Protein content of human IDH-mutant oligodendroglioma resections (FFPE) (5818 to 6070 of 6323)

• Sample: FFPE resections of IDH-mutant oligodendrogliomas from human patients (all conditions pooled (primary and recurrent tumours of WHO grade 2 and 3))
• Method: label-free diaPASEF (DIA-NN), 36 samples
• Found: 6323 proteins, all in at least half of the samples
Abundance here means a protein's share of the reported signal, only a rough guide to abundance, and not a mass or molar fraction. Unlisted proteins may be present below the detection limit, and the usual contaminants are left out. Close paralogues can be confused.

5818. VLDLR – Very low-density lipoprotein receptor [P98155]  15 ppm
5819. ANKRD13D – Ankyrin repeat domain-containing protein 13D [Q6ZTN6]  15 ppm
5820. DYRK1A – Dual specificity tyrosine-phosphorylation-regulated kinase 1A [Q13627]  15 ppm
5821. RRAGB – Ras-related GTP-binding protein B [Q5VZM2]  15 ppm
5822. RNF25 – E3 ubiquitin-protein ligase RNF25 [Q96BH1]  15 ppm
5823. RFXAP – Regulatory factor X-associated protein [O00287]  15 ppm
5824. MRC1 – Macrophage mannose receptor 1 [P22897]  15 ppm
5825. PCYT1B – Choline-phosphate cytidylyltransferase B [Q9Y5K3]  14 ppm
5826. LRRC58 – Leucine-rich repeat-containing protein 58 [Q96CX6]  14 ppm
5827. FBXO38 – F-box only protein 38 [Q6PIJ6]  14 ppm
5828. SETX – Probable helicase senataxin [Q7Z333]  14 ppm
5829. PEX3 – Peroxisomal biogenesis factor 3 [P56589]  14 ppm
5830. DHX32 – Putative pre-mRNA-splicing factor ATP-dependent RNA helicase DHX32 [Q7L7V1]  14 ppm
5831. FYCO1 – FYVE and coiled-coil domain-containing protein 1 [Q9BQS8]  14 ppm
5832. FNBP4 – Formin-binding protein 4 [Q8N3X1]  14 ppm
5833. ARHGAP45 – Rho GTPase-activating protein 45 [Q92619]  14 ppm
5834. WDR55 – WD repeat-containing protein 55 [Q9H6Y2]  14 ppm
5835. SATB1 – DNA-binding protein SATB1 [Q01826]  14 ppm
5836. PCP4 – Calmodulin regulator protein PCP4 [P48539]  14 ppm
5837. PTPRT – Receptor-type tyrosine-protein phosphatase T [O14522]  14 ppm
5838. SCD – Stearoyl-CoA desaturase [O00767]  14 ppm
5839. ZNF598 – E3 ubiquitin-protein ligase ZNF598 [Q86UK7]  14 ppm
5840. LYSMD1 – LysM and putative peptidoglycan-binding domain-containing protein 1 [Q96S90]  14 ppm
5841. PGM5 – Phosphoglucomutase-like protein 5 [Q15124]  14 ppm
5842. WIZ – Protein Wiz [O95785]  14 ppm
5843. GON7 – EKC/KEOPS complex subunit GON7 [Q9BXV9]  14 ppm
5844. PXDN – Peroxidasin homolog [Q92626]  14 ppm
5845. ANKRD29 – Ankyrin repeat domain-containing protein 29 [Q8N6D5]  14 ppm
5846. B3GALT6 – Beta-1,3-galactosyltransferase 6 [Q96L58]  14 ppm
5847. PDE4DIP – Myomegalin [Q5VU43]  14 ppm
5848. EDEM3 – ER degradation-enhancing alpha-mannosidase-like protein 3 [Q9BZQ6]  14 ppm
5849. ADCY1 – Adenylate cyclase type 1 [Q08828]  14 ppm
5850. NSMCE1 – Non-structural maintenance of chromosomes element 1 homolog [Q8WV22]  14 ppm
5851. USP31 – Ubiquitin carboxyl-terminal hydrolase 31 [Q70CQ4]  14 ppm
5852. MYH11 – Myosin-11 [P35749]  14 ppm
5853. HMG20A – High mobility group protein 20A [Q9NP66]  14 ppm
5854. MLH1 – DNA mismatch repair protein Mlh1 [P40692]  14 ppm
5855. CNTNAP5 – Contactin-associated protein-like 5 [Q8WYK1]  14 ppm
5856. BRINP1 – BMP/retinoic acid-inducible neural-specific protein 1 [O60477]  14 ppm
5857. XYLB – Xylulose kinase [O75191]  14 ppm
5858. SESTD1 – SEC14 domain and spectrin repeat-containing protein 1 [Q86VW0]  14 ppm
5859. PUS7 – Pseudouridylate synthase 7 homolog [Q96PZ0]  14 ppm
5860. GRIA1 – Glutamate receptor 1 [P42261]  14 ppm
5861. PHF10 – PHD finger protein 10 [Q8WUB8]  14 ppm
5862. KCNAB1 – Voltage-gated potassium channel subunit beta-1 [Q14722]  14 ppm
5863. PEG10 – Retrotransposon-derived protein PEG10 [Q86TG7]  14 ppm
5864. PARP10 – Protein mono-ADP-ribosyltransferase PARP10 [Q53GL7]  14 ppm
5865. PRPF38A – Pre-mRNA-splicing factor 38A [Q8NAV1]  14 ppm
5866. CFAP410 – Cilia- and flagella-associated protein 410 [O43822]  14 ppm
5867. ZNF622 – Cytoplasmic 60S subunit biogenesis factor ZNF622 [Q969S3]  14 ppm
5868. FCHSD2 – F-BAR and double SH3 domains protein 2 [O94868]  14 ppm
5869. SERPINA10 – Protein Z-dependent protease inhibitor [Q9UK55]  14 ppm
5870. SPOCK1 – Testican-1 [Q08629]  14 ppm
5871. NR3C1 – Glucocorticoid receptor [P04150]  14 ppm
5872. ZYG11B – Protein zyg-11 homolog B [Q9C0D3]  14 ppm
5873. CLCN2 – Chloride channel protein 2 [P51788]  14 ppm
5874. TPRKB – EKC/KEOPS complex subunit TPRKB [Q9Y3C4]  14 ppm
5875. GANC – Neutral alpha-glucosidase C [Q8TET4]  14 ppm
5876. SHISA7 – Protein shisa-7 [A6NL88]  14 ppm
5877. AKAP10 – A-kinase anchor protein 10, mitochondrial [O43572]  14 ppm
5878. ALG6 – Dolichyl pyrophosphate Man9GlcNAc2 alpha-1,3-glucosyltransferase [Q9Y672]  14 ppm
5879. PXN – Paxillin [P49023]  14 ppm
5880. FMNL1 – Formin-like protein 1 [O95466]  14 ppm
5881. PRPF39 – Pre-mRNA-processing factor 39 [Q86UA1]  14 ppm
5882. INTS7 – Integrator complex subunit 7 [Q9NVH2]  14 ppm
5883. HAUS5 – HAUS augmin-like complex subunit 5 [O94927]  14 ppm
5884. STXBP5L – Syntaxin-binding protein 5-like [Q9Y2K9]  14 ppm
5885. STRADB – STE20-related kinase adapter protein beta [Q9C0K7]  14 ppm
5886. MAGI3 – Membrane-associated guanylate kinase, WW and PDZ domain-containing protein 3 [Q5TCQ9]  14 ppm
5887. IQSEC3 – IQ motif and SEC7 domain-containing protein 3 [Q9UPP2]  14 ppm
5888. EDNRB – Endothelin receptor type B [P24530]  14 ppm
5889. SCYL3 – Protein-associating with the carboxyl-terminal domain of ezrin [Q8IZE3]  13 ppm
5890. NUBP1 – Cytosolic Fe-S cluster assembly factor NUBP1 [P53384]  13 ppm
5891. FAM8A1 – Protein FAM8A1 [Q9UBU6]  13 ppm
5892. DCN – Decorin [P07585]  13 ppm
5893. ARAP2 – Arf-GAP with Rho-GAP domain, ANK repeat and PH domain-containing protein 2 [Q8WZ64]  13 ppm
5894. PGAM2 – Phosphoglycerate mutase 2 [P15259]  13 ppm
5895. ZNF219 – Zinc finger protein 219 [Q9P2Y4]  13 ppm
5896. WDFY2 – WD repeat and FYVE domain-containing protein 2 [Q96P53]  13 ppm
5897. ACTR5 – Actin-related protein 5 [Q9H9F9]  13 ppm
5898. NYAP2 – Neuronal tyrosine-phosphorylated phosphoinositide-3-kinase adapter 2 [Q9P242]  13 ppm
5899. PRG4 – Proteoglycan 4 [Q92954]  13 ppm
5900. FKBP5 – Peptidyl-prolyl cis-trans isomerase FKBP5 [Q13451]  13 ppm
5901. PPP4R2 – Serine/threonine-protein phosphatase 4 regulatory subunit 2 [Q9NY27]  13 ppm
5902. FGF1 – Fibroblast growth factor 1 [P05230]  13 ppm
5903. GABPA – GA-binding protein alpha chain [Q06546]  13 ppm
5904. ORC2 – Origin recognition complex subunit 2 [Q13416]  13 ppm
5905. C5orf24 – UPF0461 protein C5orf24 [Q7Z6I8]  13 ppm
5906. DNAJA4 – DnaJ homolog subfamily A member 4 [Q8WW22]  13 ppm
5907. DAB2 – Disabled homolog 2 [P98082]  13 ppm
5908. CEACAM6 – Cell adhesion molecule CEACAM6 [P40199]  13 ppm
5909. RANBP10 – Ran-binding protein 10 [Q6VN20]  13 ppm
5910. ZKSCAN1 – Zinc finger protein with KRAB and SCAN domains 1 [P17029]  13 ppm
5911. PAWR – PRKC apoptosis WT1 regulator protein [Q96IZ0]  13 ppm
5912. PDGFRA – Platelet-derived growth factor receptor alpha [P16234]  13 ppm
5913. MNAT1 – CDK-activating kinase assembly factor MAT1 [P51948]  13 ppm
5914. TTC8 – Tetratricopeptide repeat protein 8 [Q8TAM2]  13 ppm
5915. NCAPD2 – Condensin complex subunit 1 [Q15021]  13 ppm
5916. KNDC1 – Kinase non-catalytic C-lobe domain-containing protein 1 [Q76NI1]  13 ppm
5917. CHRAC1 – Chromatin accessibility complex protein 1 [Q9NRG0]  13 ppm
5918. MED27 – Mediator of RNA polymerase II transcription subunit 27 [Q6P2C8]  13 ppm
5919. CNTN4 – Contactin-4 [Q8IWV2]  13 ppm
5920. DGKZ – Diacylglycerol kinase zeta [Q13574]  13 ppm
5921. UTP4 – U3 small nucleolar RNA-associated protein 4 homolog [Q969X6]  13 ppm
5922. NRIP2 – Nuclear receptor-interacting protein 2 [Q9BQI9]  13 ppm
5923. NHSL1 – NHS-like protein 1 [Q5SYE7]  13 ppm
5924. TMEM120A – Transmembrane protein 120A [Q9BXJ8]  13 ppm
5925. METTL15 – 12S rRNA N(4)-cytidine methyltransferase METTL15 [A6NJ78]  13 ppm
5926. AP5S1 – AP-5 complex subunit sigma-1 [Q9NUS5]  13 ppm
5927. KDM5C – Lysine-specific demethylase 5C [P41229]  13 ppm
5928. MED24 – Mediator of RNA polymerase II transcription subunit 24 [O75448]  13 ppm
5929. ACOX2 – Peroxisomal acyl-coenzyme A oxidase 2 [Q99424]  13 ppm
5930. RHOBTB3 – Rho-related BTB domain-containing protein 3 [O94955]  13 ppm
5931. DDA1 – DET1- and DDB1-associated protein 1 [Q9BW61]  13 ppm
5932. DTX3L – E3 ubiquitin-protein ligase DTX3L [Q8TDB6]  13 ppm
5933. YEATS2 – YEATS domain-containing protein 2 [Q9ULM3]  13 ppm
5934. KIF13A – Kinesin-like protein KIF13A [Q9H1H9]  13 ppm
5935. SOAT1 – Sterol O-acyltransferase 1 [P35610]  13 ppm
5936. RBM45 – RNA-binding protein 45 [Q8IUH3]  13 ppm
5937. RCOR1 – REST corepressor 1 [Q9UKL0]  13 ppm
5938. PAN2 – PAN2-PAN3 deadenylation complex catalytic subunit PAN2 [Q504Q3]  13 ppm
5939. ACAP3 – Arf-GAP with coiled-coil, ANK repeat and PH domain-containing protein 3 [Q96P50]  13 ppm
5940. GNL3L – Guanine nucleotide-binding protein-like 3-like protein [Q9NVN8]  13 ppm
5941. PPIE – Peptidyl-prolyl cis-trans isomerase E [Q9UNP9]  13 ppm
5942. HBZ – Hemoglobin subunit zeta [P02008]  13 ppm
5943. GOLM2 – Protein GOLM2 [Q6P4E1]  13 ppm
5944. TAF6L – TAF6-like RNA polymerase II p300/CBP-associated factor-associated factor 65 kDa subunit 6L [Q9Y6J9]  13 ppm
5945. GRAMD1B – Protein Aster-B [Q3KR37]  13 ppm
5946. POMT2 – Protein O-mannosyl-transferase 2 [Q9UKY4]  12 ppm
5947. PDE8B – High affinity cAMP-specific and IBMX-insensitive 3',5'-cyclic phosphodiesterase 8B [O95263]  12 ppm
5948. HPS5 – BLOC-2 complex member HPS5 [Q9UPZ3]  12 ppm
5949. POLD2 – DNA polymerase delta subunit 2 [P49005]  12 ppm
5950. P4HTM – Transmembrane prolyl 4-hydroxylase [Q9NXG6]  12 ppm
5951. DISP2 – Protein dispatched homolog 2 [A7MBM2]  12 ppm
5952. NMNAT3 – Nicotinamide/nicotinic acid mononucleotide adenylyltransferase 3 [Q96T66]  12 ppm
5953. SLITRK5 – SLIT and NTRK-like protein 5 [O94991]  12 ppm
5954. TBC1D22A – TBC1 domain family member 22A [Q8WUA7]  12 ppm
5955. PGPEP1 – Pyroglutamyl-peptidase 1 [Q9NXJ5]  12 ppm
5956. IMP4 – U3 small nucleolar ribonucleoprotein protein IMP4 [Q96G21]  12 ppm
5957. SH3BP2 – SH3 domain-binding protein 2 [P78314]  12 ppm
5958. C2CD2 – C2 domain-containing protein 2 [Q9Y426]  12 ppm
5959. MSL1 – Male-specific lethal 1 homolog [Q68DK7]  12 ppm
5960. RBM19 – Probable RNA-binding protein 19 [Q9Y4C8]  12 ppm
5961. VSIG4 – V-set and immunoglobulin domain-containing protein 4 [Q9Y279]  12 ppm
5962. CAVIN3 – Caveolae-associated protein 3 [Q969G5]  12 ppm
5963. SP3 – Transcription factor Sp3 [Q02447]  12 ppm
5964. DYNC2I1 – Cytoplasmic dynein 2 intermediate chain 1 [Q8WVS4]  12 ppm
5965. TMCC2 – Transmembrane and coiled-coil domains protein 2 [O75069]  12 ppm
5966. FUNDC1 – FUN14 domain-containing protein 1 [Q8IVP5]  12 ppm
5967. RCSD1 – CapZ-interacting protein [Q6JBY9]  12 ppm
5968. PGAP4 – GPI-N-acetylgalactosamine transferase PGAP4 [Q9BRR3]  12 ppm
5969. GSE1 – Genetic suppressor element 1 [Q14687]  12 ppm
5970. ARHGEF10 – Rho guanine nucleotide exchange factor 10 [O15013]  12 ppm
5971. TAF5 – Transcription initiation factor TFIID subunit 5 [Q15542]  12 ppm
5972. PPIP5K1 – Inositol hexakisphosphate and diphosphoinositol-pentakisphosphate kinase 1 [Q6PFW1]  12 ppm
5973. CA3 – Carbonic anhydrase 3 [P07451]  12 ppm
5974. PPP1R3E – Protein phosphatase 1 regulatory subunit 3E [Q9H7J1]  12 ppm
5975. NOC4L – Nucleolar complex protein 4 homolog [Q9BVI4]  12 ppm
5976. RASAL3 – RAS protein activator like-3 [Q86YV0]  12 ppm
5977. PTPN5 – Tyrosine-protein phosphatase non-receptor type 5 [P54829]  12 ppm
5978. GTF2H1 – General transcription factor IIH subunit 1 [P32780]  12 ppm
5979. ARHGEF37 – Rho guanine nucleotide exchange factor 37 [A1IGU5]  12 ppm
5980. TUT1 – Speckle targeted PIP5K1A-regulated poly(A) polymerase [Q9H6E5]  12 ppm
5981. SAMD9 – Sterile alpha motif domain-containing protein 9 [Q5K651]  12 ppm
5982. AATF – Protein AATF [Q9NY61]  12 ppm
5983. WDSUB1 – WD repeat, SAM and U-box domain-containing protein 1 [Q8N9V3]  12 ppm
5984. EPHX4 – Epoxide hydrolase 4 [Q8IUS5]  12 ppm
5985. ZNF148 – Zinc finger protein 148 [Q9UQR1]  12 ppm
5986. NFXL1 – NF-X1-type zinc finger protein NFXL1 [Q6ZNB6]  12 ppm
5987. ZBTB21 – Zinc finger and BTB domain-containing protein 21 [Q9ULJ3]  12 ppm
5988. DHRS2 – Dehydrogenase/reductase SDR family member 2, mitochondrial [Q13268]  12 ppm
5989. RFX3 – Transcription factor RFX3 [P48380]  12 ppm
5990. BECN1 – Beclin-1 [Q14457]  12 ppm
5991. EED – Polycomb protein EED [O75530]  12 ppm
5992. IFT56 – Intraflagellar transport protein 56 [A0AVF1]  12 ppm
5993. DNMBP – Dynamin-binding protein [Q6XZF7]  12 ppm
5994. ARHGEF26 – Rho guanine nucleotide exchange factor 26 [Q96DR7]  12 ppm
5995. SPATS2 – Spermatogenesis-associated serine-rich protein 2 [Q86XZ4]  12 ppm
5996. ADGRE5 – Adhesion G protein-coupled receptor E5 [P48960]  11 ppm
5997. MICU1 – Calcium uptake protein 1, mitochondrial [Q9BPX6]  11 ppm
5998. CDC37L1 – Hsp90 co-chaperone Cdc37-like 1 [Q7L3B6]  11 ppm
5999. TANGO6 – Transport and Golgi organization protein 6 homolog [Q9C0B7]  11 ppm
6000. NEDD1 – Protein NEDD1 [Q8NHV4]  11 ppm
6001. RGS20 – Regulator of G-protein signaling 20 [O76081]  11 ppm
6002. NUP42 – Nucleoporin NUP42 [O15504]  11 ppm
6003. PTP4A1 – Protein tyrosine phosphatase type IVA 1 [Q93096]  11 ppm
6004. KIAA1549L – UPF0606 protein KIAA1549L [Q6ZVL6]  11 ppm
6005. VAMP4 – Vesicle-associated membrane protein 4 [O75379]  11 ppm
6006. SETMAR – Histone-lysine N-methyltransferase SETMAR [Q53H47]  11 ppm
6007. HTATIP2 – Protein HTATIP2 [Q9BUP3]  11 ppm
6008. HEPH – Hephaestin [Q9BQS7]  11 ppm
6009. PCDHGA10 – Protocadherin gamma-A10 [Q9Y5H3]  11 ppm
6010. RBM34 – RNA-binding protein 34 [P42696]  11 ppm
6011. GALNT7 – N-acetylgalactosaminyltransferase 7 [Q86SF2]  11 ppm
6012. CCDC85C – Coiled-coil domain-containing protein 85C [A6NKD9]  11 ppm
6013. PPP1R11 – E3 ubiquitin-protein ligase PPP1R11 [O60927]  11 ppm
6014. NFKB2 – Nuclear factor NF-kappa-B p100 subunit [Q00653]  11 ppm
6015. COQ10A – Coenzyme Q-binding protein COQ10 homolog A, mitochondrial [Q96MF6]  11 ppm
6016. MAFG – Transcription factor MafG [O15525]  11 ppm
6017. NDUFB1 – NADH dehydrogenase [ubiquinone] 1 beta subcomplex subunit 1 [O75438]  11 ppm
6018. PPP1R3D – Protein phosphatase 1 regulatory subunit 3D [O95685]  11 ppm
6019. ABCC9 – ATP-binding cassette sub-family C member 9 [O60706]  11 ppm
6020. SDHAF2 – Succinate dehydrogenase assembly factor 2, mitochondrial [Q9NX18]  11 ppm
6021. TTC9B – Tetratricopeptide repeat protein 9B [Q8N6N2]  11 ppm
6022. GALNT17 – Polypeptide N-acetylgalactosaminyltransferase 17 [Q6IS24]  11 ppm
6023. MICU2 – Calcium uptake protein 2, mitochondrial [Q8IYU8]  11 ppm
6024. FBXL8 – F-box/LRR-repeat protein 8 [Q96CD0]  11 ppm
6025. RASGRF1 – Ras-specific guanine nucleotide-releasing factor 1 [Q13972]  11 ppm
6026. PUSL1 – tRNA pseudouridine synthase-like 1 [Q8N0Z8]  11 ppm
6027. RASA2 – Ras GTPase-activating protein 2 [Q15283]  11 ppm
6028. DDX31 – ATP-dependent DNA helicase DDX31 [Q9H8H2]  11 ppm
6029. CCDC177 – Coiled-coil domain-containing protein 177 [Q9NQR7]  11 ppm
6030. AMOT – Angiomotin [Q4VCS5]  11 ppm
6031. RAMAC – RNA guanine-N7 methyltransferase activating subunit [Q9BTL3]  11 ppm
6032. TRAPPC6B – Trafficking protein particle complex subunit 6B [Q86SZ2]  11 ppm
6033. CDKN2A – Cyclin-dependent kinase inhibitor 2A [P42771]  11 ppm
6034. RFC2 – Replication factor C subunit 2 [P35250]  11 ppm
6035. PDLIM7 – PDZ and LIM domain protein 7 [Q9NR12]  11 ppm
6036. SDS – L-serine dehydratase/L-threonine deaminase [P20132]  11 ppm
6037. IGLV3-21 – Immunoglobulin lambda variable 3-21 [P80748]  11 ppm
6038. KIFC3 – Kinesin-like protein KIFC3 [Q9BVG8]  11 ppm
6039. POGK – Pogo transposable element with KRAB domain [Q9P215]  11 ppm
6040. PDSS2 – All trans-polyprenyl-diphosphate synthase PDSS2 [Q86YH6]  11 ppm
6041. ATG101 – Autophagy-related protein 101 [Q9BSB4]  11 ppm
6042. PAXBP1 – PAX3- and PAX7-binding protein 1 [Q9Y5B6]  11 ppm
6043. MFAP4 – Microfibril-associated glycoprotein 4 [P55083]  11 ppm
6044. ABCD2 – ATP-binding cassette sub-family D member 2 [Q9UBJ2]  11 ppm
6045. RICTOR – Rapamycin-insensitive companion of mTOR [Q6R327]  10 ppm
6046. STX2 – Syntaxin-2 [P32856]  10 ppm
6047. TTC5 – Tetratricopeptide repeat protein 5 [Q8N0Z6]  10 ppm
6048. FBXO21 – F-box only protein 21 [O94952]  10 ppm
6049. NDUFAF6 – NADH dehydrogenase (ubiquinone) complex I, assembly factor 6 [Q330K2]  10 ppm
6050. ELMOD1 – ELMO domain-containing protein 1 [Q8N336]  10 ppm
6051. BOD1L1 – Biorientation of chromosomes in cell division protein 1-like 1 [Q8NFC6]  10 ppm
6052. ZNF318 – Zinc finger protein 318 [Q5VUA4]  10 ppm
6053. ATP2A3 – Sarcoplasmic/endoplasmic reticulum calcium ATPase 3 [Q93084]  10 ppm
6054. CACNG8 – Voltage-dependent calcium channel gamma-8 subunit [Q8WXS5]  10 ppm
6055. NCOA6 – Nuclear receptor coactivator 6 [Q14686]  10 ppm
6056. DVL3 – Segment polarity protein dishevelled homolog DVL-3 [Q92997]  10 ppm
6057. THEMIS2 – Protein THEMIS2 [Q5TEJ8]  10 ppm
6058. CMPK2 – UMP-CMP kinase 2, mitochondrial [Q5EBM0]  10 ppm
6059. LXN – Latexin [Q9BS40]  10 ppm
6060. ATAD2 – ATPase family AAA domain-containing protein 2 [Q6PL18]  10 ppm
6061. RHD – Blood group Rh(D) polypeptide [Q02161]  10 ppm
6062. SDK2 – Protein sidekick-2 [Q58EX2]  10 ppm
6063. ERAL1 – GTPase Era, mitochondrial [O75616]  10 ppm
6064. SCN3A – Sodium channel protein type 3 subunit alpha [Q9NY46]  10 ppm
6065. NUDT2 – Bis(5'-nucleosyl)-tetraphosphatase [asymmetrical] [P50583]  10 ppm
6066. RB1CC1 – RB1-inducible coiled-coil protein 1 [Q8TDY2]  10 ppm
6067. NCAPG2 – Condensin-2 complex subunit G2 [Q86XI2]  10 ppm
6068. FRS2 – Fibroblast growth factor receptor substrate 2 [Q8WU20]  9.9 ppm
6069. C2orf49 – Ashwin [Q9BVC5]  9.9 ppm
6070. IGLV3-19 – Immunoglobulin lambda variable 3-19 [P01714]  9.9 ppm